## MRPL17 Large ribosomal subunit protein bL17m, Homo sapiens (entries 1 to 226 of 678)

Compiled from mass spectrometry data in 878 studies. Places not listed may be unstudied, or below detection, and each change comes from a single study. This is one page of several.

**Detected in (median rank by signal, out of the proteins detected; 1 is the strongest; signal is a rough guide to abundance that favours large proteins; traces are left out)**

• OMM2.3 cells; rank 200 of 3300 (1 study)
• PEO1 cells; rank 380 of 6300 (1 study)
• VL-17A cells; rank 560 of 6100 (1 study)
• OV231 cells; rank 700 of 7200 (1 study)
• KM12 cells; rank 710 of 6700 (1 study)
• valve interstitial cells; rank 830 of 7600 (1 study)
• HPNE cells; rank 690 of 4900 (1 study)
• RH36 cells; rank 650 of 4300 (1 study)
• NCI-H660 cells; rank 970 of 9500 (1 study)
• giant cell tumor of bone cells; rank 890 of 7000 (1 study)
• osteosarcoma cells; rank 980 of 7100 (1 study)
• RD cells; rank 1000 of 7700 (2 studies, 550 to 1500)
• NCI-H292 cells; rank 530 of 2000 (1 study)
• BE(2)-C cells; rank 1000 of 7400 (1 study)
• H441 cells; rank 1100 of 7600 (3 studies, 990 to 1500)
• lung endothelial cells; rank 1200 of 8500 (1 study)
• pancreatic cancer cells; rank 1000 of 5900 (2 studies, 880 to 1100)
• HSC-6 cells; rank 750 of 3200 (1 study)
• OVCAR-3 cells; rank 1200 of 8700 (2 studies, 830 to 1600)
• aortic endothelial cells; rank 1200 of 8600 (1 study)
• A2780 cells; rank 1000 of 6100 (4 studies, 880 to 1200)
• vertebra bone marrow; rank 980 of 5400 (1 study)
• brain endothelial cells; rank 1200 of 8500 (1 study)
• JHOC-5 cells; rank 1100 of 6900 (2 studies, 1100 to 1200)
• NCI-H23 cells; rank 1100 of 6100 (2 studies, 530 to 1600)
• N/TERT-1 keratinocytes; rank 1100 of 6900 (1 study)
• aortic smooth muscle cells; rank 1000 of 5300 (1 study)
• SW1463 cells; rank 1300 of 8600 (1 study)
• rectal cancer; rank 880 of 4000 (1 study)
• lung adenocarcinoma cells; rank 1200 of 7100 (2 studies, 460 to 1900)
• kidney endothelial cells; rank 1300 of 8500 (1 study)
• prostate cancer cells; rank 1200 of 7100 (3 studies, 460 to 1700)
• SCC-25 cells; rank 860 of 3300 (1 study)
• KM12C cells; rank 1200 of 6800 (1 study)
• stem cell-derived islets; rank 1000 of 4700 (1 study)
• MD55A3 cells; rank 1300 of 7700 (1 study)
• pericytes (Homo sapiens with Human immunodeficiency virus 1 with Severe acute respiratory syndrome coronavirus 2); rank 1200 of 6500 (1 study)
• jejunal enteroids; rank 1200 of 6700 (1 study)
• pericytes (Homo sapiens with Severe acute respiratory syndrome coronavirus 2); rank 1200 of 6500 (1 study)
• Capan-2 cells; rank 1100 of 4900 (1 study)
• 22Rv1 cells; rank 1100 of 5100 (9 studies, middle half 1100 to 1700)
• ES-2 cells; rank 1100 of 4800 (1 study)
• endothelial colony forming cells; rank 1400 of 8300 (1 study)
• proximal tubular epithelial cells; rank 1300 of 6400 (1 study)
• SK-MEL-28 cells; rank 1400 of 7000 (2 studies)
• liver endothelial cells; rank 1500 of 8400 (1 study)
• cardiac endothelial cells; rank 1500 of 8400 (1 study)
• LP-1 cells; rank 1500 of 8100 (1 study)
• OVSAHO cells; rank 1200 of 5000 (1 study)
• intestine; rank 880 of 2600 (1 study)
• pelvis bone marrow; rank 1300 of 5500 (1 study)
• LNCaP cells; rank 1300 of 6000 (7 studies, 720 to 2500)
• HSMM-C3 cells; rank 1100 of 4100 (1 study)
• OV81.2 cells; rank 1500 of 7200 (1 study)
• blood outgrowth endothelial cells; rank 1600 of 8300 (1 study)
• induced hepatocytes; rank 1300 of 5900 (1 study)
• ReN-derived astrocytes; rank 850 of 2300 (1 study)
• IGROV1 cells; rank 1300 of 5200 (1 study)
• lymphoma cell lines; rank 1700 of 9100 (1 study)
• bone marrow mesenchymal stem cells; rank 1400 of 5500 (2 studies, 1100 to 1700)
• SW480 cells; rank 1500 of 6900 (7 studies, 1200 to 3300)
• pancreatic islets; rank 1600 of 6900 (1 study)
• KM12SM cells; rank 1500 of 6700 (1 study)
• neural stem cells; rank 1700 of 8400 (2 studies, 1500 to 2000)
• KURAMOCHI cells; rank 1400 of 5100 (1 study)
• NIH:OVCAR-3 cells; rank 1300 of 4900 (1 study)
• A431 cells; rank 1500 of 6200 (4 studies, 1300 to 2200)
• induced pluripotent stem cells; rank 1700 of 7500 (16 studies, middle half 1500 to 2200)
• mobilized peripheral blood CD34+ cells; rank 1800 of 8300 (1 study)
• skin tumor; rank 1600 of 6500 (1 study)
• BeWo b30 cells; rank 1200 of 4000 (1 study)
• AGS cells; rank 1400 of 5300 (3 studies)
• cultured cancer cells; rank 1800 of 8300 (1 study)
• osteoblasts; rank 1600 of 7100 (1 study)
• glioblastoma primary cells; rank 1100 of 3200 (1 study)
• leukemic stem/progenitor cells; rank 1700 of 7800 (1 study)
• iPSC-derived astrocytes; rank 1600 of 6800 (2 studies, 1300 to 1900)
• hepatic progenitor cells; rank 1100 of 3400 (1 study)
• SW620 cells; rank 1600 of 6700 (4 studies, 1300 to 2200)
• SH-SY5Y cells; rank 1700 of 7500 (13 studies, middle half 1400 to 2700)
• LS180 cells; rank 2100 of 11000 (1 study)
• HEK293A cells; rank 1300 of 4400 (1 study)
• iPSC-derived dopaminergic neurons; rank 1900 of 8800 (1 study)
• OPM-2 cells; rank 1800 of 8100 (1 study)
• HPAF-II cells; rank 1400 of 4900 (1 study)
• astrocytes (Homo sapiens with Human immunodeficiency virus 1 with Severe acute respiratory syndrome coronavirus 2); rank 1500 of 5600 (1 study)
• synovial fibroblasts; rank 1600 of 6000 (1 study)
• GSC456 glioblastoma stem cells; rank 1700 of 7000 (1 study)
• low-grade serous ovarian carcinoma cell lines; rank 1500 of 5500 (1 study)
• heart; rank 1100 of 3000 (2 studies, 770 to 1400)
• hepatocyte-like cells; rank 1200 of 3300 (1 study)
• prostate cancer organoids; rank 1700 of 7100 (1 study)
• coronary artery endothelial cells; rank 1400 of 4800 (2 studies, 930 to 1900)
• Panc-1 cells; rank 1700 of 6600 (5 studies, 730 to 3600)
• trophectoderm-like cells; rank 1900 of 8600 (1 study)
• SEM cells; rank 1900 of 8100 (1 study)
• iPSC-derived cardiomyocytes; rank 1600 of 6100 (6 studies, 1100 to 3500)
• occipital artery; rank 1400 of 4200 (1 study)
• jejunal mucosa; rank 1700 of 6400 (1 study)
• EBC-1 cells; rank 1500 of 5000 (2 studies, 1100 to 1900)
• SK-N-BE(2)-C cells; rank 1500 of 4700 (1 study)
• prostate tumor orthograft (Homo sapiens with Mus musculus); rank 1200 of 3000 (1 study)
• HBLAK cells; rank 1100 of 2400 (1 study)
• Merkel cell carcinoma xenograft tumor (Homo sapiens with Mus musculus); rank 2200 of 11000 (1 study)
• SK-N-BE(2) cells; rank 1800 of 6600 (2 studies, 1200 to 2300)
• intestinal organoid monolayers (Homo sapiens with microbial community); rank 1700 of 6300 (1 study)
• MIA PaCa-2 cells; rank 1600 of 5600 (8 studies, middle half 1200 to 2600)
• BLM cells; rank 1900 of 7700 (1 study)
• colon cancer cells; rank 1700 of 6100 (1 study)
• SCaBER cells; rank 1600 of 5400 (1 study)
• brain microvascular endothelial cells; rank 1500 of 4900 (5 studies, 1300 to 3400)
• neural progenitor cells; rank 1900 of 7300 (3 studies, 1500 to 2700)
• colorectal adenoma; rank 1600 of 5200 (2 studies, 1400 to 1800)
• NCI-H1975 cells; rank 2000 of 7900 (1 study)
• HEK293 Flp-In cells; rank 2100 of 8400 (1 study)
• pericytes; rank 1800 of 6500 (1 study)
• skeletal muscle fibers; rank 950 of 1800 (3 studies, 830 to 1300)
• liver sinusoidal endothelial cells; rank 1900 of 6800 (1 study)
• soleus muscle; rank 1300 of 3600 (1 study)
• skin organoid epidermis; rank 1900 of 7100 (1 study)
• temporal artery; rank 1500 of 4200 (1 study)
• VCaP cells; rank 1800 of 6300 (2 studies, 1700 to 1900)
• colon organoids; rank 1900 of 7500 (1 study)
• PC-3 cells; rank 1800 of 6600 (8 studies, middle half 1600 to 2200)
• colon goblet cells; rank 1900 of 6800 (1 study)
• cancer cell lines; rank 1900 of 6900 (2 studies, 780 to 3000)
• SK-MEL-2 cells; rank 1900 of 6600 (1 study)
• embryonic stem cells; rank 1900 of 7100 (6 studies, 970 to 3300)
• HepG2 cells; rank 1800 of 6000 (20 studies, middle half 1300 to 2000)
• astrocytes (Homo sapiens with Severe acute respiratory syndrome coronavirus 2); rank 1700 of 5600 (1 study)
• choroid plexus organoids; rank 1800 of 6300 (1 study)
• CD4+ T cells; rank 2000 of 7700 (2 studies, 750 to 3300)
• LUHMES cells; rank 1600 of 4700 (2 studies, 1300 to 1900)
• ACH-3P cells; rank 1200 of 2600 (1 study)
• CaOV3 cells; rank 1700 of 5000 (1 study)
• MCF10A cells; rank 1800 of 6000 (8 studies, middle half 1100 to 2000)
• SK-MEL-147 cells; rank 2100 of 8000 (1 study)
• iPSC-derived endothelial cells; rank 1900 of 6700 (1 study)
• RD cells (Homo sapiens with Enterovirus A71); rank 1200 of 2600 (1 study)
• medulloblastoma tumor; rank 2200 of 8300 (1 study)
• bone marrow mesenchymal stromal cells; rank 1600 of 4800 (2 studies, 1300 to 2000)
• jejunal enterocytes; rank 1900 of 6200 (1 study)
• HL-60 cells; rank 1800 of 5700 (3 studies, 680 to 2200)
• tumor pericytes; rank 1800 of 5600 (1 study)
• ChiPS4 cells; rank 1500 of 3900 (1 study)
• HUVEC; rank 2000 of 6500 (5 studies, 1600 to 2100)
• HEK293 cells; rank 2000 of 6800 (37 studies, middle half 1600 to 2400)
• pelvis; rank 1800 of 5400 (1 study)
• astrocytes; rank 1600 of 4000 (3 studies, 1400 to 1900)
• skin fibroblasts; rank 1900 of 5700 (3 studies, 1600 to 2200)
• HFF-1 cells; rank 1800 of 5400 (3 studies, 1500 to 2900)
• HEK293T cells; rank 1900 of 5800 (35 studies, middle half 1300 to 2600)
• MM.1S cells; rank 1900 of 5600 (8 studies, middle half 1400 to 2800)
• HT-29 cells; rank 2200 of 7100 (6 studies, 650 to 2400)
• THP-1 cells; rank 2000 of 6000 (11 studies, middle half 1900 to 2600)
• CHME3 cells; rank 1600 of 3800 (1 study)
• H1299 cells; rank 2200 of 7300 (3 studies, 1200 to 4000)
• LS174T cells; rank 1800 of 4700 (2 studies, 1500 to 2000)
• CD4+ CAR-T cells; rank 1800 of 5100 (1 study)
• MCF-7 cells; rank 2000 of 5900 (21 studies, middle half 1300 to 2400)
• bladder cancer cell lines; rank 1800 of 4900 (1 study)
• OKF6/TERT1 cells; rank 1700 of 4100 (1 study)
• OE33 cells; rank 1900 of 5500 (1 study)
• A549 cells (Homo sapiens with Influenza A virus); rank 2200 of 7100 (4 studies, 1800 to 2600)
• SD-1 cells; rank 2000 of 5700 (1 study)
• iPS cells; rank 2200 of 7100 (2 studies, 1900 to 2600)
• SK-OV-3 cells; rank 1700 of 4400 (4 studies, 490 to 2500)
• CHLA-266 cells; rank 1400 of 2700 (1 study)
• cerebral cortex; rank 2000 of 5500 (1 study)
• U-87 MG cells; rank 1900 of 5200 (4 studies, 970 to 2400)
• AML cells; rank 2100 of 6000 (3 studies, 460 to 2800)
• QBI-293 cells; rank 2200 of 7000 (1 study)
• HCT-15 cells; rank 2000 of 5900 (2 studies, 2000 to 2100)
• Huh7 cells; rank 2300 of 7300 (10 studies, middle half 1800 to 3100)
• BT-474 cells; rank 2000 of 5800 (4 studies, 1600 to 2700)
• luminal progenitor cells; rank 2000 of 5800 (1 study)
• iPSC-derived macrophages; rank 2000 of 5300 (3 studies, 1900 to 2600)
• A549 cells (Homo sapiens with Human adenovirus C serotype 5); rank 2000 of 5600 (1 study)
• MelJuSo cells; rank 1900 of 5000 (2 studies)
• interventricular septum; rank 2000 of 5400 (1 study)
• 1321N1 cells; rank 2800 of 11000 (1 study)
• duodenum; rank 1000 of 1500 (1 study)
• breast tumor; rank 1900 of 4700 (4 studies, 860 to 3700)
• H460 cells; rank 1900 of 4800 (2 studies, 1600 to 2100)
• Calu-3 cells; rank 2300 of 7400 (2 studies, 2100 to 2600)
• transplanted colon organoids; rank 1900 of 4700 (1 study)
• H4 cells; rank 2000 of 5100 (1 study)
• SET-2 cells; rank 2100 of 5900 (1 study)
• A549 cells; rank 2200 of 6300 (25 studies, middle half 1900 to 2500)
• DAOY cells; rank 2100 of 5900 (2 studies, 1400 to 2900)
• HCT116 cells; rank 2100 of 6000 (23 studies, middle half 1900 to 2500)
• EA.hy926 cells; rank 2500 of 7900 (2 studies, 1300 to 3600)
• HaCaT cells; rank 2100 of 5800 (5 studies, 1000 to 2900)
• LNCaP AI cells; rank 2300 of 6700 (1 study)
• Burkitt lymphoma tumor; rank 1900 of 4900 (1 study)
• kidney organoids; rank 1600 of 3500 (1 study)
• bone marrow plasma cells; rank 2000 of 4900 (2 studies, 1900 to 2000)
• Flp-In 293 cells; rank 2500 of 7700 (1 study)
• PLB-985 cells; rank 2200 of 5900 (1 study)
• Ewing sarcoma cells; rank 2400 of 7300 (1 study)
• gastric cancer cell lines; rank 2400 of 7500 (1 study)
• K562 cells; rank 2200 of 6100 (19 studies, middle half 1800 to 3200)
• B-ALL cells; rank 1200 of 1800 (1 study)
• HepaRG cells; rank 1200 of 1800 (1 study)
• keratinocytes; rank 1900 of 4300 (3 studies, 1100 to 2400)
• NB1 cells; rank 2600 of 8300 (2 studies, 1900 to 3300)
• Expi293F cells; rank 1700 of 3400 (1 study)
• cardiac microtissue; rank 1600 of 3300 (1 study)
• left ventricle; rank 2000 of 5000 (5 studies, 1200 to 2500)
• patient-derived glioblastoma cells; rank 1800 of 4100 (1 study)
• heart left ventricle; rank 2100 of 5500 (3 studies, 1800 to 2400)
• MDA-MB-415 cells; rank 1800 of 4000 (1 study)
• OECM-1 cells; rank 2400 of 6700 (1 study)
• ME-1 cells; rank 2200 of 5800 (1 study)
• cholangiocytes; rank 2500 of 7500 (1 study)
• skull; rank 1900 of 4200 (2 studies, 1500 to 2300)
• microglia; rank 2500 of 7200 (1 study)
• skull bone marrow; rank 1900 of 4300 (1 study)
• U2OS cells; rank 2200 of 5700 (14 studies, middle half 1900 to 2500)
• umbilical vein endothelial cells; rank 2200 of 5600 (4 studies, 1700 to 2600)
• T-REx-293 cells; rank 2500 of 7100 (2 studies, 2400 to 2500)
• vertebra; rank 2200 of 5700 (1 study)
• iPSC-derived myoblasts; rank 2200 of 5700 (1 study)
• MV4-11 cells; rank 2300 of 6300 (6 studies, 960 to 2700)
• MEG-01 cells; rank 2500 of 7300 (2 studies, 1700 to 3400)
• KM12L4a cells; rank 2200 of 5600 (1 study)